Homo sapiens GAR1 – H/ACA ribonucleoprotein complex subunit 1 (entries 1 to 277 of 833)

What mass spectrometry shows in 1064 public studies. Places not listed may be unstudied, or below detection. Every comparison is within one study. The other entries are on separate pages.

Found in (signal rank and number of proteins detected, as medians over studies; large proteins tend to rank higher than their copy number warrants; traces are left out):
  OV231 cells [#120 of 7200 (1 study)]
  PEO1 cells [#220 of 6300 (1 study)]
  OV81.2 cells [#350 of 7200 (1 study)]
  IMR-90 cells [#440 of 7500 (1 study)]
  prostate cancer organoids [#480 of 7100 (1 study)]
  mobilized peripheral blood CD34+ cells [#560 of 8300 (1 study)]
  leukemic stem/progenitor cells [#550 of 7800 (1 study)]
  SEM cells [#610 of 8100 (1 study)]
  H460 cells [#490 of 4800 (2 studies, 260 to 710)]
  HMy2.C1R cells [#660 of 7700 (1 study)]
  OPM-2 cells [#700 of 8100 (1 study)]
  NCI-H660 cells [#780 of 9500 (1 study)]
  H441 cells [#760 of 7600 (3 studies, 740 to 1200)]
  N/TERT-1 keratinocytes [#740 of 6900 (1 study)]
  T-ALL cells [#620 of 4800 (2 studies, 270 to 970)]
  LP-1 cells [#830 of 8100 (1 study)]
  skin tumor [#750 of 6500 (1 study)]
  MOLM-13 cells [#710 of 5800 (3 studies, 260 to 1500)]
  OVSAHO cells [#670 of 5000 (1 study)]
  KM12SM cells [#790 of 6700 (1 study)]
  KYSE-270 cells [#880 of 8300 (1 study)]
  JHOC-5 cells [#800 of 6900 (2 studies, 460 to 1100)]
  articular chondrocytes [#820 of 7200 (1 study)]
  lymphoma cell lines [#930 of 9100 (1 study)]
  MEG-01 cells [#830 of 7300 (2 studies, 540 to 1100)]
  peripheral blood leukemia cells [#740 of 5600 (3 studies, 710 to 1100)]
  prostate tumor orthograft (Homo sapiens with Mus musculus) [#540 of 3000 (1 study)]
  AML cells [#760 of 5800 (4 studies, 370 to 2400)]
  HD-MB03 cells [#660 of 4300 (2 studies, 490 to 830)]
  SK-MEL-2 cells [#820 of 6600 (1 study)]
  SK-BR-3 cells [#750 of 5600 (3 studies, 680 to 2600)]
  OVCAR-3 cells [#880 of 7300 (3 studies, 160 to 1100)]
  HSC-6 cells [#580 of 3200 (1 study)]
  QBI-293 cells [#880 of 7000 (1 study)]
  trophectoderm-like cells [#990 of 8600 (1 study)]
  exocrine pancreas [#830 of 5800 (2 studies, 560 to 1100)]
  293T cells (Homo sapiens with Severe acute respiratory syndrome coronavirus 2) [#960 of 7600 (1 study)]
  ME-1 cells [#840 of 5800 (1 study)]
  naive T cells [#820 of 5400 (1 study)]
  vertebra [#860 of 5700 (1 study)]
  SK-MEL-147 cells [#1100 of 8000 (1 study)]
  glioma stem cells [#1000 of 7000 (3 studies, 710 to 2400)]
  LPS141 cells [#990 of 6600 (1 study)]
  OVCAR-8 cells [#950 of 6000 (3 studies, 500 to 2900)]
  neural progenitor cells [#1000 of 6500 (4 studies, 710 to 1300)]
  pelvis [#920 of 5400 (1 study)]
  medulloblastoma tumor [#1100 of 8300 (1 study)]
  LUHMES cells [#860 of 4700 (2 studies, 700 to 1000)]
  SK-N-BE(2)-C cells [#860 of 4700 (1 study)]
  EA.hy926 cells [#1100 of 7900 (2 studies, 1000 to 1200)]
  colorectal adenoma [#910 of 5200 (2 studies, 790 to 1000)]
  Merkel cell carcinoma xenograft tumor (Homo sapiens with Mus musculus) [#1300 of 11000 (1 study)]
  ES-2 cells [#890 of 4800 (1 study)]
  AMO-1 cells [#800 of 3900 (2 studies, 240 to 1400)]
  Kasumi-1 cells [#930 of 5200 (2 studies, 570 to 1300)]
  H4 cells [#920 of 5100 (1 study)]
  pluripotent stem cells [#970 of 5600 (1 study)]
  HPB-ALL cells [#740 of 3200 (1 study)]
  valve interstitial cells [#1200 of 7600 (1 study)]
  RPMI-8226 cells [#1000 of 6200 (2 studies, 840 to 1200)]
  BE(2)-C cells [#980 of 5400 (2 studies, 480 to 1500)]
  IMR-32 cells [#750 of 3200 (1 study)]
  iPSC-derived cardiomyocyte differentiation culture [#880 of 4400 (1 study)]
  esophagus [#1000 of 5800 (3 studies, 920 to 3200)]
  astrocytes (Homo sapiens with Human immunodeficiency virus 1 with Severe acute respiratory syndrome coronavirus 2) [#990 of 5600 (1 study)]
  epidermis of skin equivalent [#810 of 3700 (1 study)]
  K562 cells [#1000 of 6100 (21 studies, middle half 660 to 1500)]
  293T cells [#980 of 5400 (2 studies, 970 to 980)]
  KMS-34 cells [#910 of 4700 (1 study)]
  NCI-H2030 cells [#1000 of 5600 (2 studies, 800 to 1200)]
  brain endothelial cells [#1200 of 8500 (1 study)]
  epidermis [#690 of 2600 (1 study)]
  CaOV3 cells [#960 of 5000 (1 study)]
  CD4+CCR6+ T cells [#960 of 5000 (1 study)]
  iPSC-derived cardiac cells [#1100 of 6800 (1 study)]
  Huh7 cells [#1200 of 7200 (11 studies, middle half 880 to 1800)]
  NIH:OVCAR-3 cells [#960 of 4900 (1 study)]
  blastocyst [#1000 of 5800 (1 study)]
  SCC-25 cells [#790 of 3300 (1 study)]
  imBMEP-A cells [#820 of 3500 (1 study)]
  SK-N-BE(2) cells (Homo sapiens with Human alphaherpesvirus 3) [#1000 of 5600 (1 study)]
  peripheral blood AML blasts [#1000 of 5500 (1 study)]
  HFFF-TERT fibroblasts (Homo sapiens with human cytomegalovirus) [#1100 of 5800 (1 study)]
  MelJuSo cells [#1000 of 5000 (2 studies, 700 to 1300)]
  kidney endothelial cells [#1300 of 8500 (1 study)]
  lung endothelial cells [#1300 of 8500 (1 study)]
  A2780 cells [#1200 of 7300 (3 studies, 1100 to 1500)]
  Huh7 cells (Homo sapiens with Severe acute respiratory syndrome coronavirus 2) [#1100 of 5900 (2 studies, 900 to 1300)]
  KM12C cells [#1200 of 6800 (1 study)]
  pancreas [#1100 of 6200 (3 studies, 780 to 2600)]
  memory T cells [#1100 of 5500 (1 study)]
  UT-7 cells [#1100 of 5900 (1 study)]
  HL-60 cells [#1100 of 5400 (5 studies, 510 to 2700)]
  HepG2 cells [#1200 of 6400 (18 studies, middle half 900 to 1800)]
  JeKo-1 cells [#1100 of 5500 (1 study)]
  iPSC-derived midbrain progenitor cells [#1200 of 6700 (1 study)]
  air-liquid interface bronchial epithelial cultures (Homo sapiens with Rhinovirus C) [#640 of 1900 (1 study)]
  Ramos cells [#960 of 4300 (4 studies, 930 to 1700)]
  BLM cells [#1300 of 7700 (1 study)]
  RS4;11 cells [#1100 of 5800 (1 study)]
  blood outgrowth endothelial cells [#1300 of 8300 (1 study)]
  A375R cells [#1100 of 5600 (1 study)]
  IGROV1 cells [#1100 of 5200 (1 study)]
  neural stem cells [#1400 of 8400 (2 studies, 1300 to 1400)]
  stem cell-derived islets [#1000 of 4700 (1 study)]
  HAP1 cells [#1300 of 7100 (11 studies, middle half 850 to 1900)]
  colon organoids [#1300 of 7500 (1 study)]
  HT-29 cells [#1300 of 7100 (6 studies, 800 to 3100)]
  chronic lymphocytic leukemia cells [#920 of 3600 (2 studies, 570 to 1300)]
  BEAS-2B cells [#1100 of 5200 (2 studies, 500 to 1700)]
  NCI-H23 cells [#1100 of 5400 (2 studies, 700 to 1500)]
  astrocytes (Homo sapiens with Severe acute respiratory syndrome coronavirus 2) [#1100 of 5600 (1 study)]
  aortic endothelial cells [#1400 of 8600 (1 study)]
  EOL-1 cells [#1200 of 5900 (1 study)]
  Jurkat cells [#1200 of 5900 (16 studies, middle half 980 to 1500)]
  lung adenocarcinoma cells [#1300 of 7100 (2 studies, 890 to 1700)]
  prostate cancer cells [#1000 of 4500 (4 studies, 470 to 1200)]
  CD34+ bone marrow cells [#990 of 4100 (1 study)]
  liver metastasis [#1300 of 7000 (1 study)]
  OCI-AML2 cells [#1100 of 5200 (2 studies, 530 to 1700)]
  A549-ACE2 cells (Homo sapiens with Severe acute respiratory syndrome-related coronavirus) [#1200 of 5700 (1 study)]
  A431 cells [#1400 of 7900 (3 studies, 600 to 2400)]
  pancreatic cancer cells [#1200 of 5900 (2 studies, 810 to 1600)]
  peripheral blood leukocytes [#1000 of 4100 (1 study)]
  gastric cancer cell lines [#1400 of 7500 (1 study)]
  CuFi-5 cells [#950 of 3700 (1 study)]
  liver endothelial cells [#1400 of 8400 (1 study)]
  craniopharyngioma [#950 of 3600 (1 study)]
  PSN1 cells [#1500 of 8900 (1 study)]
  SW480 cells [#1300 of 6500 (9 studies, middle half 1000 to 1500)]
  HCT-15 cells [#1200 of 5900 (2 studies, 980 to 1500)]
  adipose-derived stem cells [#890 of 3100 (1 study)]
  SNU-C5 cells (Homo sapiens with Escherichia coli) [#1500 of 9100 (1 study)]
  aortic smooth muscle cells [#1200 of 5300 (1 study)]
  1321N1 cells [#1700 of 11000 (1 study)]
  NB4 cells [#1100 of 4900 (2 studies, 650 to 1600)]
  H1299 cells [#1400 of 7300 (3 studies, 1000 to 4200)]
  MM.1S cells [#1200 of 5600 (8 studies, middle half 990 to 1700)]
  SU.86.86 cells [#1400 of 7900 (1 study)]
  colon cancer cells [#1300 of 6100 (1 study)]
  NCI-H1975 cells [#1400 of 7900 (1 study)]
  pancreatic tumor [#1500 of 8200 (2 studies, 910 to 2100)]
  CD8+ CAR-T cells [#1300 of 6400 (1 study)]
  SW620 cells [#1200 of 5000 (6 studies, 880 to 2400)]
  CCRF-CEM cells [#990 of 3600 (1 study)]
  SK-MEL-239 cells [#1100 of 4700 (1 study)]
  LS1034 cells [#1500 of 7900 (1 study)]
  patient-derived tumoroids [#1300 of 6600 (1 study)]
  lentoid bodies [#1600 of 8700 (1 study)]
  HEK293 cells [#1300 of 6100 (43 studies, middle half 970 to 1700)]
  stem cell-derived cardiomyocyte aggregates [#1100 of 4000 (1 study)]
  thymus [#930 of 3100 (1 study)]
  SNU-C5 cells [#1500 of 8000 (1 study)]
  cardiac endothelial cells [#1500 of 8400 (1 study)]
  CD4+ T cells [#1500 of 7700 (3 studies, 360 to 2600)]
  VL-17A cells [#1300 of 6100 (1 study)]
  stratum corneum [#1000 of 3500 (1 study)]
  tonsil [#1200 of 5000 (1 study)]
  TT cells [#1500 of 8100 (1 study)]
  SK-N-SH cells (Homo sapiens with Severe acute respiratory syndrome coronavirus 2) [#1200 of 4600 (1 study)]
  pancreatic islets [#1300 of 5800 (2 studies, 1200 to 1400)]
  fibroblasts (Homo sapiens with Human betaherpesvirus 5) [#1400 of 6900 (1 study)]
  U2OS cells [#1300 of 5900 (16 studies, middle half 1200 to 2100)]
  HUVEC-CS cells [#1300 of 5900 (1 study)]
  A375 cells [#1300 of 5900 (14 studies, middle half 900 to 1600)]
  PEER cells [#1000 of 3400 (1 study)]
  Flp-In 293 cells [#1500 of 7700 (1 study)]
  P12-ICHIKAWA cells [#1000 of 3300 (1 study)]
  T cells [#1100 of 4000 (5 studies, 670 to 1900)]
  MIA PaCa-2 cells [#1300 of 5600 (10 studies, middle half 1100 to 1700)]
  OCI-AML3 cells [#1200 of 4300 (3 studies, 1000 to 1800)]
  LS174T cells [#1200 of 4700 (2 studies, 1100 to 1300)]
  A549-ACE2 cells [#1300 of 5400 (2 studies, 1100 to 1500)]
  adrenal gland [#1400 of 6300 (3 studies, 1200 to 1600)]
  HEK293T cells [#1300 of 5500 (37 studies, middle half 1000 to 1900)]
  C3A cells [#1000 of 3400 (1 study)]
  PLB-985 cells [#1400 of 5900 (1 study)]
  iPSC-derived cardiomyocytes [#1400 of 6200 (5 studies, 560 to 1500)]
  HEK293 Flp-In cells [#1600 of 8400 (1 study)]
  NB1 cells [#1600 of 8300 (2 studies, 1400 to 1800)]
  embryonic stem cells [#1500 of 7100 (6 studies, 940 to 2400)]
  low-grade serous ovarian carcinoma cell lines [#1300 of 5500 (1 study)]
  ALL-SIL cells [#1000 of 3300 (1 study)]
  KM12 cells [#1400 of 5500 (2 studies, 840 to 1900)]
  lung microvascular endothelial cells [#1200 of 4600 (1 study)]
  SH-SY5Y cells [#1600 of 7300 (14 studies, middle half 1100 to 1800)]
  LNCaP cells [#1300 of 5000 (8 studies, middle half 1200 to 1700)]
  SK-N-SH cells (Homo sapiens with Japanese encephalitis virus) [#1000 of 3200 (1 study)]
  MV4-11 cells [#1500 of 6300 (6 studies, 790 to 1800)]
  MKL-1 cells (Homo sapiens with Merkel cell polyomavirus) [#1200 of 3900 (1 study)]
  jejunal enteroids [#1500 of 6700 (1 study)]
  T-REx-293 cells [#1600 of 7100 (2 studies, 1100 to 2000)]
  H1975 cells [#1000 of 3000 (1 study)]
  A549-ACE2 cells (Homo sapiens with Severe acute respiratory syndrome coronavirus 2) [#1400 of 5400 (2 studies, 1300 to 1500)]
  SUP-T1 cells [#970 of 2700 (2 studies, 910 to 1000)]
  CHLA-266 cells [#980 of 2700 (1 study)]
  EGI-1 cells [#1400 of 5800 (1 study)]
  LN-18 cells [#890 of 2300 (1 study)]
  HMC3 cells [#1700 of 8100 (2 studies, 910 to 2500)]
  endothelial colony forming cells [#1700 of 8300 (1 study)]
  THP-1 cells (Homo sapiens with Semliki Forest virus) [#1300 of 4900 (1 study)]
  ovarian tumor [#1600 of 7300 (3 studies, 1500 to 2100)]
  COR-L24 cells [#1800 of 8500 (1 study)]
  AML blasts [#1500 of 5800 (2 studies, 1200 to 1700)]
  Burkitt lymphoma tumor [#1300 of 4900 (1 study)]
  KURAMOCHI cells [#1400 of 5100 (1 study)]
  SK-N-SH cells (Homo sapiens with West Nile virus) [#1100 of 3200 (1 study)]
  UM-UC-3 cells [#1200 of 4100 (2 studies, 1200 to 1300)]
  KARPAS-45 cells [#1100 of 3400 (1 study)]
  HEL cells [#1400 of 5500 (1 study)]
  22Rv1 cells [#1400 of 5100 (9 studies, middle half 1300 to 1500)]
  HPNE cells [#1400 of 4900 (1 study)]
  OMM2.3 cells [#1100 of 3300 (1 study)]
  Huh7 xenograft tumor (Homo sapiens with Mus musculus) [#1300 of 4400 (1 study)]
  SKM-1 cells [#1500 of 6000 (1 study)]
  lung [#1700 of 7300 (4 studies, 1000 to 2700)]
  OMM2.5 cells [#1100 of 3400 (1 study)]
  hematopoietic stem cells [#1200 of 3500 (1 study)]
  MCF10A cells [#1500 of 5600 (9 studies, middle half 1100 to 1700)]
  HCT116 cells [#1500 of 5400 (31 studies, middle half 1200 to 1900)]
  LOUCY cells [#1200 of 3600 (1 study)]
  HaCaT cells [#1200 of 3900 (7 studies, 760 to 4000)]
  MOLT-16 cells [#1200 of 3400 (1 study)]
  SK-N-SH cells [#1100 of 3300 (1 study)]
  pericytes (Homo sapiens with Human immunodeficiency virus 1 with Severe acute respiratory syndrome coronavirus 2) [#1600 of 6500 (1 study)]
  acute myeloid leukemia cells [#1300 of 4300 (1 study)]
  SW48 cells [#1200 of 3400 (1 study)]
  SIG-M5 cells [#1500 of 5800 (1 study)]
  Calu-3 cells [#1700 of 7400 (2 studies, 1400 to 2100)]
  pericytes (Homo sapiens with Severe acute respiratory syndrome coronavirus 2) [#1600 of 6500 (1 study)]
  skull [#1300 of 4200 (2 studies, 920 to 1700)]
  adipose tissue mast cells [#1100 of 3000 (1 study)]
  AC16 cells (Homo sapiens with Severe acute respiratory syndrome coronavirus 2) [#1400 of 4400 (1 study)]
  iPSC-derived neural cells [#1900 of 8300 (1 study)]
  HSB-2 cells [#1200 of 3300 (1 study)]
  HEL92.1.7 cells [#1600 of 5800 (1 study)]
  Capan-2 cells [#1300 of 3700 (2 studies, 900 to 1600)]
  skin organoid epidermis [#1700 of 7100 (1 study)]
  induced regulatory T cells [#1200 of 3500 (1 study)]
  DLD-1 cells [#1300 of 3800 (9 studies, middle half 970 to 1700)]
  umbilical vein endothelial cells [#1500 of 5400 (5 studies, 1000 to 1800)]
  skin mast cells [#1100 of 2900 (1 study)]
  Ewing sarcoma xenograft tumors (Homo sapiens with Mus musculus) [#1600 of 5600 (1 study)]
  epidermal keratinocytes [#1200 of 3400 (2 studies, 1000 to 1400)]
  Panc-1 cells [#1700 of 6200 (6 studies, 1200 to 2400)]
  DU145 cells [#1700 of 6200 (2 studies, 1400 to 1900)]
  RKO cells [#1500 of 5200 (9 studies, middle half 1400 to 1800)]
  T24 cells [#1900 of 7700 (2 studies, 1700 to 2100)]
  induced pluripotent stem cells [#1800 of 7300 (16 studies, middle half 1400 to 2500)]
  RC-K8 cells [#1900 of 7800 (1 study)]
  U1 cells (Homo sapiens with Human immunodeficiency virus 1) [#1700 of 6400 (1 study)]
  LS180 cells [#2300 of 11000 (1 study)]
  intracellular in epithelial cells (Pseudomonas aeruginosa with Homo sapiens) [#1400 of 4200 (1 study)]
  MCF7 cells [#1600 of 5400 (25 studies, middle half 1100 to 2100)]
  amniotic fluid cells [#1100 of 2700 (1 study)]
  fibroblasts [#1800 of 6800 (5 studies, 1200 to 3700)]
  HT-1080 cells [#1500 of 5000 (5 studies, 970 to 2400)]
  LGG275 astrocytoma cells [#1600 of 5300 (1 study)]
  medulloblastoma [#1900 of 7700 (2 studies, 1100 to 2700)]
  PL-21 cells [#1700 of 5700 (1 study)]
  MM6 cells [#1700 of 5900 (1 study)]
  granulosa cells [#1600 of 5200 (2 studies, 1100 to 2100)]
  kidney organoids [#1400 of 3800 (2 studies, 1000 to 1700)]
  neurons [#1700 of 5800 (1 study)]
  SeAx cells [#1300 of 3500 (1 study)]
  colorectal cancer organoids [#1800 of 6200 (3 studies, 1600 to 4500)]
  germinal vesicle oocytes [#1700 of 6000 (1 study)]
  THP-1 cells [#1600 of 5500 (14 studies, middle half 1200 to 2300)]
  Caco-2 cells [#1700 of 5900 (2 studies, 1500 to 2000)]
  WM239A cells [#1900 of 7200 (1 study)]
  143B cells [#1500 of 4500 (1 study)]
  double-positive cells [#1700 of 5800 (1 study)]
  cultured cancer cells [#2000 of 8300 (1 study)]
  A549 cells (Homo sapiens with Influenza A virus) [#1900 of 7100 (4 studies, 1300 to 2600)]
  SUM159PT cells [#1700 of 5600 (5 studies, 810 to 2900)]
  A549 cells [#1800 of 6300 (25 studies, middle half 1600 to 2400)]
  SET-2 cells [#1700 of 5900 (1 study)]